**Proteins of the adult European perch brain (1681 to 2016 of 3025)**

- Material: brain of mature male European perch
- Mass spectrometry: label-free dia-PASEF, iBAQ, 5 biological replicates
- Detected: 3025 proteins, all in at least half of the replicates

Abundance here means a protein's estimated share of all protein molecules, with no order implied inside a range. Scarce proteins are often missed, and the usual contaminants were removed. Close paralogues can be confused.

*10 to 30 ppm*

| gene or accession | name |
| --- | --- |
| A0A484D8V8 | BZIP domain-containing protein |
| A0A484DG66 | SEC7 domain-containing protein |
| A0A6A5E6I0 | RH2 domain-containing protein |
| A0A6A5F0N5 | Protein FAM171A1 |
| A0A6A5FHQ8 | SCA7 domain-containing protein |
| EPR50_G00227660 | SH3 domain-containing protein |
| PFLUV_G00099450 | Uncharacterized protein |
| PFLUV_G00197230 | UDENN domain-containing protein |
| PFLUV_G00198260 | Peptidylglycine monooxygenase |

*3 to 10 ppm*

| id | protein |
| --- | --- |
| A0A484BY60 | Inactive dual specificity phosphatase 27 |
| A0A484BYE4 | non-specific serine/threonine protein kinase |
| A0A484C1I6 | MI domain-containing protein |
| A0A484C3E6 | Eukaryotic translation initiation factor 2-alpha kinase 1 |
| A0A484C545 | Ribosomal protein S6 kinase |
| A0A484C5S7 | Uncharacterized protein |
| A0A484C698 | Rho-GAP domain-containing protein |
| A0A484C7D2 | DH domain-containing protein |
| A0A484C8V1 | Mitogen-activated protein kinase kinase kinase |
| A0A484C8Z0 | PHD-type domain-containing protein |
| A0A484CAJ6 | PUM-HD domain-containing protein |
| A0A484CAV8 | DUF4200 domain-containing protein |
| A0A484CCW0 | FERM domain-containing protein |
| A0A484CDD9 | RGS domain-containing protein |
| A0A484CDP5 | Nudix hydrolase domain-containing protein |
| A0A484CEN6 | AAA+ ATPase domain-containing protein |
| A0A484CF77 | Glutamate receptor |
| A0A484CGU4 | adenylate cyclase |
| A0A484CI35 | Potassium voltage-gated channel subfamily KQT member 5 |
| A0A484CII2 | RNA helicase |
| A0A484CJB7 | C2H2-type domain-containing protein |
| A0A484CK61 | M-phase phosphoprotein 9 |
| A0A484CKL3 | E2F/DP family winged-helix DNA-binding domain-containing protein |
| A0A484CKY3 | WW domain-binding protein 11 |
| A0A484CMT4 | SH3 and PX domain-containing protein 2B |
| A0A484CMX1 | C3H1-type domain-containing protein |
| A0A484CN94 | IF rod domain-containing protein |
| A0A484CNN0 | Importin N-terminal domain-containing protein |
| A0A484CPA2 | BAH domain-containing protein |
| A0A484CPB8 | Microtubule actin crosslinking factor 1 |
| A0A484CPJ3 | Beta/gamma crystallin 'Greek key' domain-containing protein |
| A0A484CPL9 | Uncharacterized protein |
| A0A484CR89 | Cadherin domain-containing protein |
| A0A484CRH0 | Transporter associated with antigen processing, subunit type a |
| A0A484CRR7 | PDZ domain-containing protein |
| A0A484CS26 | G-protein coupled receptors family 1 profile domain-containing protein |
| A0A484CU24 | PWWP domain-containing protein |
| A0A484CU49 | Bestrophin homolog |
| A0A484CU88 | Clathrin/coatomer adaptor adaptin-like N-terminal domain-containing protein |
| A0A484CUE7 | PAX-interacting protein 1 |
| A0A484CV70 | Chromatin assembly factor 1 subunit B C-terminal domain-containing protein |
| A0A484CV96 | FERM, ARHGEF and pleckstrin domain-containing protein 1 |
| A0A484CVU7 | BRCT domain-containing protein |
| A0A484CW42 | C2H2-type domain-containing protein |
| A0A484CWA1 | Ubiquitin carboxyl-terminal hydrolase |
| A0A484CWI5 | Phosphodiesterase |
| A0A484CWW6 | Rho guanine nucleotide exchange factor (GEF) 37 |
| A0A484CX01 | MCF.2 cell line derived transforming sequence a |
| A0A484CYF3 | Actin-binding LIM protein 3 |
| A0A484CZ20 | Leucine-rich repeat-containing protein 40 |
| A0A484CZB7 | Hyaluronan-mediated motility receptor C-terminal domain-containing protein |
| A0A484D1J4 | DENN domain-containing protein 11 |
| A0A484D231 | PDZ domain-containing protein |
| A0A484D4J8 | LIM zinc-binding domain-containing protein |
| A0A484D4U0 | PDZ domain-containing protein |
| A0A484D4U4 | PDZ domain-containing protein |
| A0A484D514 | C2H2-type domain-containing protein |
| A0A484D6E7 | B3/B4 tRNA-binding domain-containing protein |
| A0A484D7N0 | C2H2-type domain-containing protein |
| A0A484D7T2 | C-mannosyltransferase DPY19L1 |
| A0A484D866 | Collagen alpha-1(XXVIII) chain |
| A0A484D8B2 | CABIT domain-containing protein |
| A0A484D8L0 | RH1 domain-containing protein |
| A0A484D8Q9 | Myelin transcription factor 1 domain-containing protein |
| A0A484D9B5 | Pyruvate kinase |
| A0A484DAB6 | Zinc fingers and homeoboxes protein 1 |
| A0A484DB99 | SAM domain-containing protein |
| A0A484DBV8 | CW-type domain-containing protein |
| A0A484DBX7 | SOGA 1/2-like coiled-coil domain-containing protein |
| A0A484DCA7 | Kinesin-like protein |
| A0A484DCG7 | Leucine zipper, tumor suppressor family member 3b |
| A0A484DD89 | Prostaglandin E synthase 2 |
| A0A484DDB1 | C2 domain-containing protein |
| A0A484DDI8 | Outer dense fiber protein 2 |
| A0A484DDU1 | Phosphodiesterase |
| A0A484DE38 | Contactin 2 |
| A0A484DED0 | Phosphoinositide phospholipase C |
| A0A484DET5 | RING-type E3 ubiquitin transferase |
| A0A484DEY3 | Uncharacterized protein |
| A0A484DHZ9 | J domain-containing protein |
| A0A484DI38 | Cleft lip and palate transmembrane protein 1 |
| A0A484DJZ7 | Wiskott-Aldrich syndrome protein family member |
| A0A484DL79 | vesicle-fusing ATPase |
| A0A484DLI9 | Pericentriolar material 1 protein C-terminal domain-containing protein |
| A0A484DNI1 | Tripartite motif-containing protein 66 |
| A0A484DPY2 | Protein kinase domain-containing protein |
| A0A484DQ90 | WH2 domain-containing protein |
| A0A484DQW2 | proton-translocating NAD(P)(+) transhydrogenase |
| A0A484DS40 | OCEL domain-containing protein |
| A0A6A5DM21 | Chloride intracellular channel protein |
| A0A6A5DMW6 | GRAM domain-containing protein |
| A0A6A5DNG8 | PH domain-containing protein |
| A0A6A5DRY2 | Aspartate aminotransferase |
| A0A6A5DTA7 | Netrin receptor DCC |
| A0A6A5DTC5 | Small monomeric GTPase |
| A0A6A5DU48 | FH2 domain-containing protein |
| A0A6A5DUD6 | Rap-GAP domain-containing protein |
| A0A6A5DVR5 | DZF domain-containing protein |
| A0A6A5DX69 | Membrane protein, palmitoylated 2a (MAGUK p55 subfamily member 2) |
| A0A6A5DXX0 | Cohesin subunit SA |
| A0A6A5E0Z2 | GATA-type domain-containing protein |
| A0A6A5E1W0 | Transmembrane and coiled-coil domain family 3 |
| A0A6A5E2I6 | Thioredoxin domain-containing protein |
| A0A6A5E547 | RAR-related orphan receptor C b |
| A0A6A5E563 | Tensin-3 |
| A0A6A5E605 | Rho GTPase-activating protein 12 |
| A0A6A5E852 | LIM zinc-binding domain-containing protein |
| A0A6A5E8E4 | Rab-GAP TBC domain-containing protein |
| A0A6A5E9A5 | RNA polymerase II-associated protein 3 |
| A0A6A5E9P8 | Armadillo repeat-containing domain-containing protein |
| A0A6A5EA72 | Nuclear factor 1 |
| A0A6A5EAC8 | BAG family molecular chaperone regulator 3 |
| A0A6A5EAD6 | Sorbin and SH3 domain-containing protein 1 |
| A0A6A5EBA4 | Ribosomal protein S6 kinase |
| A0A6A5ECH7 | polynucleotide adenylyltransferase |
| A0A6A5ECI6 | Phosphodiesterase |
| A0A6A5ECM2 | Mitogen-activated protein kinase kinase kinase kinase |
| A0A6A5ECQ8 | Cytosolic carboxypeptidase 2 |
| A0A6A5EDA8 | Ig-like domain-containing protein |
| A0A6A5EDT2 | VPS9 domain-containing protein |
| A0A6A5EF40 | Calponin-homology (CH) domain-containing protein |
| A0A6A5EFA8 | BAR/IMD domain-containing adapter protein 2 |
| A0A6A5EFB9 | 5'-3' exoribonuclease |
| A0A6A5EFI3 | Isovaleryl-CoA dehydrogenase, mitochondrial |
| A0A6A5EFM5 | Doublecortin domain-containing protein |
| A0A6A5EG20 | 3-hydroxy-3-methylglutaryl coenzyme A reductase |
| A0A6A5EGD7 | UDP-glucose 4-epimerase |
| A0A6A5EGQ4 | carnitine O-palmitoyltransferase |
| A0A6A5EH24 | FIP-RBD domain-containing protein |
| A0A6A5EH26 | PWWP domain-containing protein |
| A0A6A5EJB7 | AAA+ ATPase domain-containing protein |
| A0A6A5EJX7 | RING-type domain-containing protein |
| A0A6A5EMH2 | DIS3-like exonuclease 2 |
| A0A6A5EN22 | Inosine-5'-monophosphate dehydrogenase |
| A0A6A5ERH3 | Arf-GAP with SH3 domain, ANK repeat and PH domain-containing protein 2-like |
| A0A6A5ERQ6 | Catenin delta-1 |
| A0A6A5ESL9 | HMG box domain-containing protein |
| A0A6A5ETE6 | Glutamate receptor |
| A0A6A5ETL4 | RING-type E3 ubiquitin transferase |
| A0A6A5EUP4 | Tubulin gamma chain |
| A0A6A5EVE6 | GEM-interacting protein |
| A0A6A5EVH9 | Myocilin |
| A0A6A5EVQ5 | Trichohyalin-plectin-homology domain-containing protein |
| A0A6A5EVU3 | X-ray repair cross-complementing protein 5 |
| A0A6A5EWE8 | Conserved oligomeric Golgi complex subunit 1 |
| A0A6A5EXI6 | Ras GTPase-activating protein 2 |
| A0A6A5EXP6 | TNFR-Cys domain-containing protein |
| A0A6A5EY01 | DNA polymerase subunit gamma-1 |
| A0A6A5EYH2 | dihydropyrimidine dehydrogenase (NADP(+)) |
| A0A6A5EZ58 | Cas1p 10 TM acyl transferase domain-containing protein |
| A0A6A5EZ87 | Protein kinase domain-containing protein |
| A0A6A5EZR9 | Acetyl-coenzyme A synthetase |
| A0A6A5F144 | LIM zinc-binding domain-containing protein |
| A0A6A5F147 | GTPase activating protein (SH3 domain) binding protein 1 |
| A0A6A5F1S0 | C2H2-type domain-containing protein |
| A0A6A5F275 | BTB domain-containing protein |
| A0A6A5F2D4 | Cadherin domain-containing protein |
| A0A6A5F2V8 | Sema domain-containing protein |
| A0A6A5F3C5 | Contactin-associated protein-like 4 |
| A0A6A5F3K7 | Neutral alpha-glucosidase AB |
| A0A6A5F3W3 | LIM zinc-binding domain-containing protein |
| A0A6A5F562 | EF-hand domain-containing protein |
| A0A6A5F582 | Ubiquitin carboxyl-terminal hydrolase |
| A0A6A5F5E5 | Rho GTPase-activating protein 21 |
| A0A6A5F5P7 | Oxysterol-binding protein |
| A0A6A5F5Y9 | RING-type E3 ubiquitin transferase |
| A0A6A5F625 | Uncharacterized protein |
| A0A6A5F6B2 | receptor protein-tyrosine kinase |
| A0A6A5F6B5 | KIND domain-containing protein |
| A0A6A5F6T0 | BAT2 N-terminal domain-containing protein |
| A0A6A5F6X7 | Autophagy related 2A |
| A0A6A5F726 | Prickle-like protein 1 |
| A0A6A5F8E7 | Origin recognition complex subunit 1 |
| A0A6A5F977 | Fibrillar collagen NC1 domain-containing protein |
| A0A6A5F9L3 | Tr-type G domain-containing protein |
| A0A6A5F9Z3 | Dynamin-type G domain-containing protein |
| A0A6A5FCJ3 | Transglutaminase-like domain-containing protein |
| A0A6A5FCR4 | LRRC8 pannexin-like TM region domain-containing protein |
| A0A6A5FD69 | DH domain-containing protein |
| A0A6A5FDA5 | NAD-capped RNA hydrolase NUDT12 |
| A0A6A5FEG6 | IF rod domain-containing protein |
| A0A6A5FEH8 | Myosin motor domain-containing protein |
| A0A6A5FFC1 | Protein kinase domain-containing protein |
| A0A6A5FG03 | Nucleoporin 205 |
| A0A6A5FG21 | Myelin transcription factor 1 domain-containing protein |
| A0A6A5FGB6 | BTB domain-containing protein |
| A0A6A5FGX1 | Malic enzyme |
| A0A6A5FHI0 | Tyrosine-protein kinase |
| A0A6A5FIG6 | Kinesin motor domain-containing protein |
| A0A6A5FJ49 | Lactase-like b |
| A0A6A5FJC1 | NAC-A/B domain-containing protein |
| A0A6A5FKU4 | Protein turtle homolog B-like |
| A0A6A5FLR6 | C2H2-type domain-containing protein |
| A0A6A5FM06 | PGC-1 and ERR-induced regulator in muscle protein 1 |
| A0A6A5FMC1 | DH domain-containing protein |
| A0A6A5FMI8 | Mast/stem cell growth factor receptor |
| A0A6A5FNG7 | PNK FHA domain-containing protein |
| A0A6A5FNI4 | General transcription and DNA repair factor IIH helicase/translocase subunit XPB |
| A0A6A5FPH2 | Telomeric repeat-binding factor 2-interacting protein 1 |
| A0A6A5FPT6 | Retinoblastoma-like 1 (p107) |
| A0A6A5FQ34 | guanylate cyclase |
| A0A6A5FQF0 | Ras-associating and dilute domain-containing protein |
| A0A6A5FRX5 | SH3 domain-containing protein |
| A0A6A5FS33 | ODAD1 central coiled coil region domain-containing protein |
| A0A6A5FSC5 | Coiled-coil domain-containing protein 40 |
| A0A6A5FT08 | Microtubule-associated tumor suppressor 1 homolog |
| EPR50_G00010380 | microtubule-severing ATPase |
| EPR50_G00021590 | Uncharacterized protein |
| EPR50_G00026120 | [histone H3]-lysine(4) N-methyltransferase |
| EPR50_G00037840 | FAM83 N-terminal domain-containing protein |
| EPR50_G00047650 | Piwi-like protein 2 |
| EPR50_G00051360 | Kinesin motor domain-containing protein |
| EPR50_G00052810 | Activating signal cointegrator 1 complex subunit 3 |
| EPR50_G00056750 | non-specific serine/threonine protein kinase |
| EPR50_G00064620 | PIPK domain-containing protein |
| EPR50_G00079800 | Agrin |
| EPR50_G00080960 | Calcium-transporting ATPase |
| EPR50_G00083050 | CARMIL C-terminal domain-containing protein |
| EPR50_G00095570 | BTB domain-containing protein |
| EPR50_G00095580 | TAFH domain-containing protein |
| EPR50_G00104170 | Arf-GAP with Rho-GAP domain, ANK repeat and PH domain-containing protein 3 |
| EPR50_G00109370 | FH2 domain-containing protein |
| EPR50_G00109800 | NEDD4-binding protein 3 |
| EPR50_G00115950 | Calponin-homology (CH) domain-containing protein |
| EPR50_G00118400 | Retinol dehydrogenase 1 |
| EPR50_G00119050 | SWI/SNF-related matrix-associated actin-dependent regulator of chromatin subfamily A-like protein 1 |
| EPR50_G00120630 | Extended synaptotagmin-like protein 3 |
| EPR50_G00129770 | VWFA domain-containing protein |
| EPR50_G00144050 | Phosphatidylinositol 4-kinase beta |
| EPR50_G00152510 | Sema domain-containing protein |
| EPR50_G00166330 | SOWAHA-C winged helix-turn-helix domain-containing protein |
| EPR50_G00166860 | MAM domain-containing protein |
| EPR50_G00178120 | Non-specific protein-tyrosine kinase |
| EPR50_G00182560 | EMI domain-containing protein |
| EPR50_G00190970 | Nuclear receptor coactivator 1 |
| EPR50_G00194080 | FH2 domain-containing protein |
| EPR50_G00194640 | Collagen IV NC1 domain-containing protein |
| EPR50_G00207700 | PDZ domain-containing protein |
| EPR50_G00209590 | Uncharacterized protein |
| EPR50_G00212830 | poly(ADP-ribose) glycohydrolase |
| EPR50_G00230220 | EF-hand domain-containing protein |
| EPR50_G00239470 | G-patch domain-containing protein |
| EPR50_G00244000 | Striatin N-terminal domain-containing protein |
| KATNB1 | Katanin p80 WD40 repeat-containing subunit B1 |
| PFLUV_G00002320 | T-complex protein 1 subunit delta |
| PFLUV_G00002680 | Suppressor of cytokine signaling 7 |
| PFLUV_G00004660 | Glutamate receptor |
| PFLUV_G00007660 | TBC1 domain family member 24 |
| PFLUV_G00013670 | Transmembrane protein family 132 middle domain-containing protein |
| PFLUV_G00013720 | Platelet-derived growth factor (PDGF) family profile domain-containing protein |
| PFLUV_G00014210 | Palmitoyltransferase |
| PFLUV_G00021620 | Vacuolar protein sorting-associated protein 53 homolog |
| PFLUV_G00021790 | NAD(+) hydrolase SARM1 |
| PFLUV_G00021810 | EGF-like domain-containing protein |
| PFLUV_G00023570 | G-protein coupled receptors family 3 profile domain-containing protein |
| PFLUV_G00032710 | Cell cycle progression protein 1 |
| PFLUV_G00038010 | EMI domain-containing protein |
| PFLUV_G00042860 | IF rod domain-containing protein |
| PFLUV_G00046220 | Coiled-coil domain-containing protein 30 |
| PFLUV_G00051710 | Uncharacterized protein |
| PFLUV_G00055230 | Uncharacterized protein |
| PFLUV_G00055800 | Immunoglobulin superfamily member 22 |
| PFLUV_G00058990 | Rho-GAP domain-containing protein |
| PFLUV_G00070930 | Cilia- and flagella-associated protein 251 |
| PFLUV_G00076920 | Ig-like domain-containing protein |
| PFLUV_G00083120 | Ig-like domain-containing protein |
| PFLUV_G00084440 | UDENN domain-containing protein |
| PFLUV_G00085740 | Myosin motor domain-containing protein |
| PFLUV_G00093200 | Diacylglycerol kinase |
| PFLUV_G00098110 | Receptor for retinol uptake STRA6 |
| PFLUV_G00098850 | Major facilitator superfamily (MFS) profile domain-containing protein |
| PFLUV_G00101490 | E3 ubiquitin/ISG15 ligase TRIM25-like |
| PFLUV_G00102800 | Ran-binding protein 10 |
| PFLUV_G00104470 | PH domain-containing protein |
| PFLUV_G00111540 | Choline transporter-like protein |
| PFLUV_G00116920 | Microtubule-associated tumor suppressor 1 homolog |
| PFLUV_G00121500 | RING-type E3 ubiquitin transferase |
| PFLUV_G00123330 | Protein FAM196B |
| PFLUV_G00123770 | [Histone H3]-dimethyl-L-lysine(36) demethylase |
| PFLUV_G00123900 | PDZ domain-containing protein |
| PFLUV_G00124120 | Uncharacterized protein |
| PFLUV_G00127300 | Neurogenic mastermind-like N-terminal domain-containing protein |
| PFLUV_G00134550 | Phosphodiesterase |
| PFLUV_G00137800 | Integrin alpha-2 domain-containing protein |
| PFLUV_G00138900 | RRM domain-containing protein |
| PFLUV_G00141520 | Inactive dipeptidyl peptidase 10-like |
| PFLUV_G00149510 | Phosphoinositide phospholipase C |
| PFLUV_G00149520 | DNA-binding protein SATB |
| PFLUV_G00150240 | Ig-like domain-containing protein |
| PFLUV_G00156810 | Pericentrin/AKAP-450 centrosomal targeting domain-containing protein |
| PFLUV_G00157480 | Anion exchange protein |
| PFLUV_G00161310 | PH domain-containing protein |
| PFLUV_G00168690 | IRS-type PTB domain-containing protein |
| PFLUV_G00172210 | Heat shock protein 70 |
| PFLUV_G00179150 | Actin interacting protein 3-like C-terminal domain-containing protein |
| PFLUV_G00180360 | Rab-GAP TBC domain-containing protein |
| PFLUV_G00180590 | SAM domain-containing protein |
| PFLUV_G00181450 | Tetratricopeptide repeat protein 30 |
| PFLUV_G00185190 | Uncharacterized protein |
| PFLUV_G00192100 | Complement factor B |
| PFLUV_G00197260 | Protein crumbs homolog 2-like |
| PFLUV_G00199010 | Histone-lysine N-methyltransferase |
| PFLUV_G00199100 | AKNA domain-containing protein |
| PFLUV_G00200970 | RUN domain-containing protein |
| PFLUV_G00202840 | HECT-type E3 ubiquitin transferase |
| PFLUV_G00206160 | Helicase POLQ-like |
| PFLUV_G00209020 | Ig-like domain-containing protein |
| PFLUV_G00213720 | Utrophin |
| PFLUV_G00214710 | Uncharacterized protein |
| PFLUV_G00216210 | alpha-1,2-Mannosidase |
| PFLUV_G00219110 | EMI domain-containing protein |
| PFLUV_G00220410 | DEP domain-containing protein |
| PFLUV_G00223400 | Ligand-dependent nuclear receptor corepressor-like protein |
| PFLUV_G00227030 | SGNH hydrolase-type esterase domain-containing protein |
| PFLUV_G00227710 | ZSWIM4-8 C-terminal domain-containing protein |
| PFLUV_G00228370 | Uncharacterized protein |
| PFLUV_G00231790 | Ubiquitin-like protease family profile domain-containing protein |
| PFLUV_G00233520 | Cilia- and flagella-associated protein 99 |
| PFLUV_G00236420 | CAP-Gly domain-containing protein |
| PFLUV_G00242940 | Cyclic nucleotide-binding domain-containing protein |
| PFLUV_G00245930 | SMP-LTD domain-containing protein |
| PFLUV_G00259330 | C2H2-type domain-containing protein |
| PFLUV_G00260110 | Uncharacterized protein |
| PFLUV_G00265240 | PNPLA domain-containing protein |
| PFLUV_G00267980 | Uncharacterized protein |
| PFLUV_G00273430 | DM10 domain-containing protein |
| PFLUV_G00278280 | DH domain-containing protein |